## SAGE1 – Sarcoma antigen 1 in Homo sapiens [Q9NXZ1]

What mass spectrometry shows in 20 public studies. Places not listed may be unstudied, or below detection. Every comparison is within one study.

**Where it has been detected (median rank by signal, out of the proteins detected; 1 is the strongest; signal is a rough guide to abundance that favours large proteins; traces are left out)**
  SCaBER cells: no. 3300 of 5400 (1 study)
  U2OS cells: no. 4400 of 8000 (1 study)
  K562 cells: no. 4200 of 7100 (5 studies, 3100 to 4900)
  SK-MEL-2 cells: no. 4500 of 8000 (1 study)
  SD-1 cells: no. 4000 of 5700 (1 study)
  H460 cells: no. 4400 of 6500 (1 study)
  1321N1 cells: no. 7200 of 11000 (1 study)

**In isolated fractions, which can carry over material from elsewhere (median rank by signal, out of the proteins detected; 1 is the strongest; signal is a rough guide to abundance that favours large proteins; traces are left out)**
  T47D cells, mitochondria: no. 240 of 2100 (1 study)

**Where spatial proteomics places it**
  nucleus: U2OS cells, HEK293 cells

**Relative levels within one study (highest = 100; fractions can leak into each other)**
  LCC2 cells 100, HCC1954 cells 33, MCF7 cells 33, SK-BR-3 cells 32, down to HCC1937 cells 30
  T47D cells mitochondria 100, MCF-12F cells mitochondria 20, MDA-MB-231 cells mitochondria 13

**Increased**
  chronic BRAF-inhibitor resistant vs parental, both DMSO-treated — human K029A melanoma cells — 7.2x (n=3)

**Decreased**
  ATP6V1E1 knockdown vs non-targeting control — lysosomes isolated by Lyso-IP from human K562 CRISPRi cells (total lysosomal extract) — 2.1x (n=3)
  H2O2 (60 min) vs untreated — chromatin fraction of human U2OS cells — 3.2x (n=4)

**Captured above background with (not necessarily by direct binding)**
  myc-BirA*-TLE3 proximity labelling vs myc-BirA* alone — streptavidin pull-downs from human U2OS cells expressing myc-BirA* constructs — quantified only in TLE3 bait (n=2)
  TurboID-Δ133p53α pull-down vs TurboID alone — streptavidin pull-downs from human U2OS Flp-In T-REx cells expressing TurboID fusions, induced with tetracycline for 24 h — 2.6x (n=3)
  TurboID-Δ133p53β pull-down vs TurboID alone — streptavidin pull-downs from human U2OS Flp-In T-REx cells expressing TurboID fusions, induced with tetracycline for 24 h — 3.7x (n=3)

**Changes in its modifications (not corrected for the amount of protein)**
  S64 phosphorylation (Q9NXZ1): glucagon vs vehicle — human hepatocellular carcinoma cells, phosphopeptide-enriched — 2.9x higher (n=4)